**fapR, Transcription factor FapR in Staphylococcus aureus**

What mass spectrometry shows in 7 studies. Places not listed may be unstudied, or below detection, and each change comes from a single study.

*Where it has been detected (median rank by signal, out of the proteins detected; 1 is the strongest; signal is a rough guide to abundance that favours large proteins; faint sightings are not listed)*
* cultured cells  #830 of 1500 (5 studies, 520 to 990)

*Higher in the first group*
* S. aureus Newman cultured in TSB | crizotinib (0.5x MIC, 1 h) vs untreated | 2.1× (n=3)
* S. aureus Newman cultured in TSB | crizotinib (0.5x MIC, 2 h) vs untreated | 2.2× (n=3)

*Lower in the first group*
* Staphylococcus aureus USA300 LAC wild-type cells grown in TSB | 500 µM 2,2-dipyridyl (6 h) vs untreated | 2.3× (n=3)